== Homo sapiens FRMD4B (FERM domain-containing protein 4B) [Q9Y2L6] ==

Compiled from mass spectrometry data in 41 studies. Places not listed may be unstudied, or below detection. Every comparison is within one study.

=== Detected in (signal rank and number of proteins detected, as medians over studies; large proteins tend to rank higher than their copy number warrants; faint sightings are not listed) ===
skull: #310 of 4200 (2 studies, 260 to 360)
vertebra: #550 of 5700 (1 study)
MD55A3 cells: #1000 of 7700 (1 study)
pelvis: #1000 of 5400 (1 study)
platelets: #900 of 3500 (4 studies, 660 to 1700)
vertebra bone marrow: #1800 of 5400 (1 study)
pelvis bone marrow: #1800 of 5500 (1 study)
cerebellum: #1600 of 3900 (1 study)
skull bone marrow: #1900 of 4300 (1 study)
peripheral blood mononuclear cells: #2400 of 6500 (2 studies, 2000 to 2800)
D283 Med cells: #3700 of 9600 (1 study)
pancreas: #3600 of 6400 (1 study)
synovial fibroblasts: #3500 of 6000 (1 study)
embryonic stem cells: #4000 of 7200 (1 study)
mesenchymal stem cells: #4200 of 6300 (1 study)
iPSC-derived macrophages: #5300 of 9100 (1 study)
urothelial cells: #4800 of 7500 (1 study)
iPSC-derived endothelial cells: #4600 of 6700 (1 study)
urothelial cells (Homo sapiens with BK polyomavirus): #4800 of 7500 (1 study)
lymphoma cell lines: #5600 of 9100 (1 study)
MEL202 R625G-DEG cells: #5500 of 7900 (1 study)

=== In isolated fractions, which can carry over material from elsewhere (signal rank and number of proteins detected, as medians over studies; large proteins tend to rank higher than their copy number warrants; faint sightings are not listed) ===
MCF-12F cells, mitochondria: #190 of 2100 (1 study)

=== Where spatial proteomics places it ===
mitochondrion (UniProt gives cytoplasm and cytoskeleton): NCI-H1568 cells

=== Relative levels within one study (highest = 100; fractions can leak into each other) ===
HCC70 cells 100, SK-BR-3 cells 92, HCC1937 cells 82, HCC1954 cells 77, down to BT-549 cells 50
SUM185PE cells 100, HCC1937 cells 38, MDA-MB-468 cells 31, MDA-MB-231 cells 31, down to BT-549 cells 22
SUP-B15 cells 100, NALM-16 cells 78, P30-OHKUBO cells 76, MHH-CALL-2 cells 70, down to MOLT-17 cells 14
skull 100, vertebra 75, pelvis 26
fractions of neural stem cells: nucleus 100, whole 20, cytosol 18
MCF-12F cells mitochondria 100, MDA-MB-231 cells mitochondria 4, T47D cells mitochondria 3

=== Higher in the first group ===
cortical organoids (IDMA medium) vs undifferentiated iPSCs — 10-week cortical organoids differentiated from human induced pluripotent stem cells vs human induced pluripotent stem cells (UCLiOO017-A-1 line) — quantified only in IDMA organoid (n=3)
iPSC-derived endothelial cells (day 21) vs undifferentiated iPSCs — human iPSC-derived endothelial cells vs human induced pluripotent stem cells — quantified only in iEC (n=3)
triciribine (24 h) vs DMSO (24 h) — human KASUMI-2 acute lymphoblastic leukemia cells — 1.3-fold (n=4)
stimulation (anti-CD3/CD28, IL-12, IL-18, 18 h) vs IL-2 only — IL-2 expanded human MAIT cells isolated from blood and cultured — 3.6-fold (n=4)
MZ1-resistant vs parental — human SUM159 breast cancer cells — 5.8-fold (n=4)
day 60 vs day 40 — intact dorsal forebrain-enriched telencephalic organoids grown from human H9 embryonic stem cells — 1.6-fold (n=3)

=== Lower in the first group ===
DMAG-17 (3 days) vs untreated — proliferative early-passage human IMR90 lung fibroblasts — quantified only in untreated (n=3)
IFNγ (250 U/ml, 48 h) vs untreated — human MD55A3 melanoma cells — 33-fold (n=2)
CTCF degradation by IAA (24 h) vs untreated — human SEM B-cell acute lymphoblastic leukemia cells carrying an auxin-inducible degron on CTCF — 1.5-fold (n=3)
CTCF degradation by IAA (48 h) vs untreated — human SEM B-cell acute lymphoblastic leukemia cells carrying an auxin-inducible degron on CTCF — 1.4-fold (n=3)

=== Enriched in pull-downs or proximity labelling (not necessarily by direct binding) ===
CAR-BirA BioID vs control construct — streptavidin pull-downs from human 16HBE bronchial epithelial cells — 56-fold (n=4)
LYN-miniTurbo pull-down vs GFP-miniTurbo, both DMSO — streptavidin pull-downs of miniTurbo proximity labelling in human Flp-In T-REx 293 cells — 24-fold (n=3)
GFP-TRIB3 N-terminal deletion pull-down vs GFP alone — anti-GFP pull-downs from human HEK293T cells transiently expressing GFP-fusion proteins — 6.6-fold (n=3)

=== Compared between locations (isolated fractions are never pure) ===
nucleus vs whole cell input — human neural stem cells — 4.1-fold higher (n=4)
nucleus vs cytosol — human neural stem cells — 5.5-fold higher (n=4)
skull vs pelvis — Homo sapiens — 3.7-fold higher (n=15)

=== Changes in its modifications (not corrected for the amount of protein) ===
S1018 phosphorylation (Q9Y2L6): CRP-XL (10 µg/ml, 5 min) vs resting — washed blood platelets from healthy adult volunteers — 3.1-fold higher (n=5)
S372 phosphorylation (Q9Y2L6): CRP-XL (10 µg/ml, 5 min) vs resting — washed blood platelets from healthy adult volunteers — 1.7-fold lower (n=5)
S372 phosphorylation (Q9Y2L6): 10% serum (10 min) vs untreated — human DLD-1 cells — 1.7-fold lower (n=4)
S389 phosphorylation (Q9Y2L6): CRP-XL (10 µg/ml, 5 min) vs resting — washed blood platelets from healthy adult volunteers — 10-fold higher (n=5)
S604 phosphorylation (Q9Y2L6): cisplatin for 24 h vs untreated, V5 control cells — human OVCAR5 ovarian cancer cells — quantified only in V5 cisplatin 24h (n=4)
S608 phosphorylation (Q9Y2L6): MRTX1257 (72 h) vs DMSO — human NCI-H358 lung cancer cells — 1.7-fold lower (n=4)
S608 phosphorylation (Q9Y2L6): cisplatin for 24 h vs untreated, V5-CT45 cells — human OVCAR5 ovarian cancer cells — 5.1-fold higher (n=4)
S628 phosphorylation (Q9Y2L6): CRP-XL (10 µg/ml, 5 min) vs resting — washed blood platelets from healthy adult volunteers — 1.8-fold higher (n=5)
S628 phosphorylation (Q9Y2L6): MRTX1257 (72 h) vs DMSO — human NCI-H358 lung cancer cells — 1.9-fold lower (n=4)
S639 phosphorylation (Q9Y2L6): CRP-XL (10 µg/ml, 5 min) vs resting — washed blood platelets from healthy adult volunteers — 5.6-fold lower (n=5)
S639 phosphorylation (Q9Y2L6): 10% serum (10 min) vs untreated — human HaCaT cells — 4.8-fold lower (n=4)
S662 phosphorylation (Q9Y2L6): CRP-XL (10 µg/ml, 5 min) vs resting — washed blood platelets from healthy adult volunteers — 1.7-fold lower (n=5)
S662 phosphorylation (Q9Y2L6): 10% serum (10 min) vs untreated — human cardiac myocytes (HCM) in culture — 3.3-fold lower (n=4)
S662 phosphorylation (Q9Y2L6): 10% serum (10 min) vs untreated — human DLD-1 cells — 1.7-fold lower (n=4)
S662 phosphorylation (Q9Y2L6): 10% serum (10 min) vs untreated — human HaCaT cells — 2.5-fold lower (n=4)
S662 phosphorylation (Q9Y2L6): 10% serum (10 min) vs untreated — human ML-1 cells — 5.1-fold lower (n=4)
S774 phosphorylation (Q9Y2L6): CRP-XL (10 µg/ml, 5 min) vs resting — washed blood platelets from healthy adult volunteers — 2.6-fold lower (n=5)
S778 phosphorylation (Q9Y2L6): 10% serum (10 min) vs untreated — human ML-1 cells — 3.8-fold lower (n=4)
S778 phosphorylation (Q9Y2L6): SCF (8 min) vs untreated — human skin-derived mast cells cultured from skin — 1.7-fold lower (n=3)
S778 phosphorylation (Q9Y2L6): SCF (8 min) vs untreated — human skin-derived mast cells cultured from foreskin tissue — 1.7-fold lower (n=3)
S856 phosphorylation (Q9Y2L6): CRP-XL (10 µg/ml, 5 min) vs resting — washed blood platelets from healthy adult volunteers — 2.9-fold higher (n=5)
T636 phosphorylation (Q9Y2L6): CRP-XL (10 µg/ml, 5 min) vs resting — washed blood platelets from healthy adult volunteers — 1.5-fold lower (n=5)
T666 phosphorylation (Q9Y2L6): 10% serum (10 min) vs untreated — human DLD-1 cells — 1.6-fold lower (n=4)
T666 phosphorylation (Q9Y2L6): 10% serum (10 min) vs untreated — human HaCaT cells — 36-fold lower (n=4)
T773 phosphorylation (Q9Y2L6): CRP-XL (10 µg/ml, 5 min) vs resting — washed blood platelets from healthy adult volunteers — 2.4-fold lower (n=5)
Y870 phosphotyrosine (Q9Y2L6): CRP-XL (10 µg/ml, 5 min) vs resting — washed blood platelets from healthy adult volunteers — 1.3-fold lower (n=5)